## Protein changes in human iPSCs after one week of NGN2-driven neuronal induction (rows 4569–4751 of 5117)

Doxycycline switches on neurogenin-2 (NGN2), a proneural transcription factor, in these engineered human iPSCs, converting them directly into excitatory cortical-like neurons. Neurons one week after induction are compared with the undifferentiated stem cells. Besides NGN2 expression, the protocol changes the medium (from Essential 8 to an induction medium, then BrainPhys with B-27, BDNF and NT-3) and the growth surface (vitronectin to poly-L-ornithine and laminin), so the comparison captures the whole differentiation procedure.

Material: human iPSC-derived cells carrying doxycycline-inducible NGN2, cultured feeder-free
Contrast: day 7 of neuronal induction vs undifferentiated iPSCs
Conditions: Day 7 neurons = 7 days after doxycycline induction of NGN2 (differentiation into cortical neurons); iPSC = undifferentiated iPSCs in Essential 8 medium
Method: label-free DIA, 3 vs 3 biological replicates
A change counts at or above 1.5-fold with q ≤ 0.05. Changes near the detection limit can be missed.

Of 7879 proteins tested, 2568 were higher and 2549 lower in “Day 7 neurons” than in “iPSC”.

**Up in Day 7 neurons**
gene_name,protein_name,factor
ALDH7A1,Alpha-aminoadipic semialdehyde dehydrogenase,1.7-fold
SERPINB8,Serpin B8,1.7-fold
TRAPPC4,Trafficking protein particle complex subunit 4,1.7-fold
GPR108,Protein GPR108,1.7-fold
ARPC5,Actin-related protein 2/3 complex subunit 5,1.7-fold
PDK2,"[Pyruvate dehydrogenase (acetyl-transferring)] kinase isozyme 2, mitochondrial",1.7-fold
EEPD1,Endonuclease/exonuclease/phosphatase family domain-containing protein 1,1.7-fold
TRAPPC3,Trafficking protein particle complex subunit 3,1.7-fold
C2CD4C,C2 calcium-dependent domain-containing protein 4C,1.7-fold
DTD1,D-aminoacyl-tRNA deacylase 1,1.7-fold
NPEPPS,Puromycin-sensitive aminopeptidase,1.7-fold
GSS,Glutathione synthetase,1.7-fold
GYG1,Glycogenin-1,1.7-fold
SLC39A10,Zinc transporter ZIP10,1.7-fold
GATD3,"Glutamine amidotransferase-like class 1 domain-containing protein 3, mitochondrial",1.7-fold
DLAT,"Dihydrolipoyllysine-residue acetyltransferase component of pyruvate dehydrogenase complex, mitochondrial",1.7-fold
EXOC7,Exocyst complex component 7,1.7-fold
PIGQ,Phosphatidylinositol N-acetylglucosaminyltransferase subunit Q,1.7-fold
UQCRQ,Cytochrome b-c1 complex subunit 8,1.7-fold
NDUFB1,NADH dehydrogenase [ubiquinone] 1 beta subcomplex subunit 1,1.7-fold
NUDT12,NAD-capped RNA hydrolase NUDT12,1.7-fold
RAB35,Ras-related protein Rab-35,1.7-fold
MACROH2A1,Core histone macro-H2A.1,1.7-fold
CHUK,Inhibitor of nuclear factor kappa-B kinase subunit alpha,1.7-fold
MYADM,Myeloid-associated differentiation marker,1.7-fold
RASGRP2,RAS guanyl-releasing protein 2,1.7-fold
RAB10,Ras-related protein Rab-10,1.7-fold
RALGAPA2,Ral GTPase-activating protein subunit alpha-2,1.7-fold
SPAG9,C-Jun-amino-terminal kinase-interacting protein 4,1.7-fold
CD276,CD276 antigen,1.7-fold
NDFIP2,NEDD4 family-interacting protein 2,1.7-fold
PPP1CB,Serine/threonine-protein phosphatase PP1-beta catalytic subunit,1.7-fold
AGK,"Acylglycerol kinase, mitochondrial",1.7-fold
PPP2R5C,Serine/threonine-protein phosphatase 2A 56 kDa regulatory subunit gamma isoform,1.7-fold
BLOC1S4,Biogenesis of lysosome-related organelles complex 1 subunit 4,1.7-fold
SLC22A23,Solute carrier family 22 member 23,1.7-fold
ZNRF2,E3 ubiquitin-protein ligase ZNRF2,1.7-fold
PURA,Transcriptional activator protein Pur-alpha,1.7-fold
RNF145,RING finger protein 145,1.7-fold
ME3,"NADP-dependent malic enzyme, mitochondrial",1.7-fold
C17orf75,Protein Njmu-R1,1.7-fold
ACBD5,Acyl-CoA-binding domain-containing protein 5,1.7-fold
LMAN1,Protein ERGIC-53,1.7-fold
SH3BGRL,Adapter SH3BGRL,1.7-fold
YWHAB,14-3-3 protein beta/alpha,1.7-fold
MRTFA,Myocardin-related transcription factor A,1.7-fold
FOXRED1,FAD-dependent oxidoreductase domain-containing protein 1,1.7-fold
LMF2,Lipase maturation factor 2,1.7-fold
VBP1,Prefoldin subunit 3,1.7-fold
PDCD4,Programmed cell death protein 4,1.7-fold
PRKCB,Protein kinase C beta type,1.7-fold
DHRS1,Dehydrogenase/reductase SDR family member 1,1.7-fold
LZIC,Protein LZIC,1.7-fold
SIPA1L3,Signal-induced proliferation-associated 1-like protein 3,1.7-fold
SDF2,Stromal cell-derived factor 2,1.7-fold
ZNF512B,Zinc finger protein 512B,1.7-fold
HEG1,Protein HEG homolog 1,1.7-fold
AP3M1,AP-3 complex subunit mu-1,1.7-fold
PHF2,Lysine-specific demethylase PHF2,1.7-fold
MTOR,Serine/threonine-protein kinase mTOR,1.7-fold
GLRX2,"Glutaredoxin-2, mitochondrial",1.7-fold
ASL,Argininosuccinate lyase,1.7-fold
VPS51,Vacuolar protein sorting-associated protein 51 homolog,1.7-fold
AZI2,5-azacytidine-induced protein 2,1.7-fold
USP46,Ubiquitin carboxyl-terminal hydrolase 46,1.7-fold
ST8SIA3,"Alpha-N-acetylneuraminate alpha-2,8-sialyltransferase ST8SIA3",1.7-fold
GSTK1,Glutathione S-transferase kappa 1,1.7-fold
NIT1,Deaminated glutathione amidase,1.7-fold
MLYCD,"Malonyl-CoA decarboxylase, mitochondrial",1.7-fold
TNPO2,Transportin-2,1.7-fold
KRIT1,Krev interaction trapped protein 1,1.7-fold
AKR1B1,Aldo-keto reductase family 1 member B1,1.7-fold
MTCH1,Mitochondrial carrier homolog 1,1.7-fold
DOLPP1,Dolichyldiphosphatase 1,1.7-fold
VANGL2,Vang-like protein 2,1.7-fold
HOMER2,Homer protein homolog 2,1.7-fold
SOD1,Superoxide dismutase [Cu-Zn],1.7-fold
RPS6KC1,Ribosomal protein S6 kinase delta-1,1.7-fold
DNM2,Dynamin-2,1.7-fold
APAF1,Apoptotic protease-activating factor 1,1.7-fold
UBE2J1,Ubiquitin-conjugating enzyme E2 J1,1.7-fold
NOTCH2,Neurogenic locus notch homolog protein 2,1.7-fold
BCL2L13,Bcl-2-like protein 13,1.7-fold
PTDSS2,Phosphatidylserine synthase 2,1.7-fold
EIF4EBP2,Eukaryotic translation initiation factor 4E-binding protein 2,1.7-fold
SLC38A7,Sodium-coupled neutral amino acid transporter 7,1.7-fold
CFL1,Cofilin-1,1.7-fold
MICOS13,MICOS complex subunit MIC13,1.7-fold
NUTF2,Nuclear transport factor 2,1.7-fold
NUBP1,Cytosolic Fe-S cluster assembly factor NUBP1,1.7-fold
ADPRM,Manganese-dependent ADP-ribose/CDP-alcohol diphosphatase,1.7-fold
STAM,Signal transducing adapter molecule 1,1.7-fold

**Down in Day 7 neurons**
gene_name,name,factor
INTS9,Integrator complex subunit 9,1.6-fold
DPH1,2-(3-amino-3-carboxypropyl)histidine synthase subunit 1,1.6-fold
RALGPS2,Ras-specific guanine nucleotide-releasing factor RalGPS2,1.6-fold
SUDS3,Sin3 histone deacetylase corepressor complex component SDS3,1.6-fold
POLR3F,DNA-directed RNA polymerase III subunit RPC6,1.6-fold
STEEP1,STING ER exit protein,1.6-fold
ELOA,Elongin-A,1.6-fold
RAD1,Cell cycle checkpoint protein RAD1,1.6-fold
EIF3CL/EIF3C,Eukaryotic translation initiation factor 3 subunit C-like protein,1.6-fold
XPO1,Exportin-1,1.6-fold
NEDD4,E3 ubiquitin-protein ligase NEDD4,1.6-fold
TRMT2A,tRNA (uracil-5-)-methyltransferase homolog A,1.6-fold
GOLPH3,Golgi phosphoprotein 3,1.6-fold
RPL10,Large ribosomal subunit protein uL16,1.6-fold
CTU1,Cytoplasmic tRNA 2-thiolation protein 1,1.6-fold
VIM,Vimentin,1.6-fold
DHX29,ATP-dependent RNA helicase DHX29,1.6-fold
ERC2,ERC protein 2,1.6-fold
TFB1M,"Dimethyladenosine transferase 1, mitochondrial",1.6-fold
KAT8,Histone acetyltransferase KAT8,1.6-fold
ZNF207,BUB3-interacting and GLEBS motif-containing protein ZNF207,1.6-fold
CNOT3,CCR4-NOT transcription complex subunit 3,1.6-fold
SMG5,Nonsense-mediated mRNA decay factor SMG5,1.6-fold
CDC26,Anaphase-promoting complex subunit CDC26,1.6-fold
RAB6C,Ras-related protein Rab-6C,1.6-fold
OVCA2,Esterase OVCA2,1.6-fold
PRKD2,Serine/threonine-protein kinase D2,1.6-fold
UBAP2L,Ubiquitin-associated protein 2-like,1.6-fold
CNOT4,CCR4-NOT transcription complex subunit 4,1.6-fold
EIF2A,Eukaryotic translation initiation factor 2A,1.6-fold
ISG15,Ubiquitin-like protein ISG15,1.6-fold
HNRNPA1,Heterogeneous nuclear ribonucleoprotein A1,1.6-fold
IDI1,Isopentenyl-diphosphate Delta-isomerase 1,1.6-fold
ZNF532,Zinc finger protein 532,1.6-fold
ARMCX4,Armadillo repeat-containing X-linked protein 4,1.6-fold
PDCL3,Phosducin-like protein 3,1.6-fold
PRPF4,U4/U6 small nuclear ribonucleoprotein Prp4,1.6-fold
UBE2K,Ubiquitin-conjugating enzyme E2 K,1.6-fold
NSUN6,tRNA (cytosine(72)-C(5))-methyltransferase NSUN6,1.6-fold
PAFAH2,"Platelet-activating factor acetylhydrolase 2, cytoplasmic",1.6-fold
YEATS2,YEATS domain-containing protein 2,1.6-fold
CIAO2A,Cytosolic iron-sulfur assembly component 2A,1.6-fold
GMEB1,Glucocorticoid modulatory element-binding protein 1,1.6-fold
ICMT,Protein-S-isoprenylcysteine O-methyltransferase,1.6-fold
PHF5A,PHD finger-like domain-containing protein 5A,1.6-fold
HSP90AB1,Heat shock protein HSP 90-beta,1.6-fold
NSMCE3,Non-structural maintenance of chromosomes element 3 homolog,1.6-fold
NCOA4,Nuclear receptor coactivator 4,1.6-fold
METTL15,12S rRNA N(4)-cytidine methyltransferase METTL15,1.6-fold
RCOR2,REST corepressor 2,1.6-fold
SNRPD3,Small nuclear ribonucleoprotein Sm D3,1.6-fold
SF3A2,Splicing factor 3A subunit 2,1.6-fold
ARFGAP1,ADP-ribosylation factor GTPase-activating protein 1,1.6-fold
NUP58,Nucleoporin p58/p45,1.6-fold
TRMU,Mitochondrial tRNA-specific 2-thiouridylase 1,1.6-fold
TSNAX,Translin-associated protein X,1.6-fold
KPNA3,Importin subunit alpha-4,1.6-fold
ESRRB,Steroid hormone receptor ERR2,1.6-fold
VIRMA,Protein virilizer homolog,1.6-fold
PATL1,Protein PAT1 homolog 1,1.6-fold
TMEM126B,"Complex I assembly factor TMEM126B, mitochondrial",1.6-fold
HCFC1,Host cell factor 1,1.6-fold
ERF,ETS domain-containing transcription factor ERF,1.6-fold
PEX13,Peroxisomal membrane protein PEX13,1.6-fold
NLGN4X,"Neuroligin-4, X-linked",1.6-fold
GGNBP2,Gametogenetin-binding protein 2,1.6-fold
TPM3,Tropomyosin alpha-3 chain,1.6-fold
SNRNP200,U5 small nuclear ribonucleoprotein 200 kDa helicase,1.6-fold
RPLP2,Large ribosomal subunit protein P2,1.6-fold
TMX2,Thioredoxin-related transmembrane protein 2,1.6-fold
MED1,Mediator of RNA polymerase II transcription subunit 1,1.6-fold
RBM4,RNA-binding protein 4,1.6-fold
SNRPG,Small nuclear ribonucleoprotein G,1.6-fold
PA2G4,Proliferation-associated protein 2G4,1.6-fold
ECHDC1,Ethylmalonyl-CoA decarboxylase,1.6-fold
METTL1,tRNA (guanine-N(7)-)-methyltransferase,1.6-fold
DPH2,2-(3-amino-3-carboxypropyl)histidine synthase subunit 2,1.6-fold
SRBD1,S1 RNA-binding domain-containing protein 1,1.6-fold
MTA1,Metastasis-associated protein MTA1,1.6-fold
FAM98A,Protein FAM98A,1.6-fold
LUC7L,Putative RNA-binding protein Luc7-like 1,1.6-fold
MPHOSPH8,M-phase phosphoprotein 8,1.6-fold
WBP11,WW domain-binding protein 11,1.6-fold
CMSS1,Protein CMSS1,1.6-fold
RBM22,Pre-mRNA-splicing factor RBM22,1.6-fold
INIP,SOSS complex subunit C,1.6-fold
FXR1,RNA-binding protein FXR1,1.6-fold
SIPA1,Signal-induced proliferation-associated protein 1,1.6-fold
SF3B3,Splicing factor 3B subunit 3,1.6-fold
RSRC1,Serine/Arginine-related protein 53,1.6-fold
CCNT1,Cyclin-T1,1.6-fold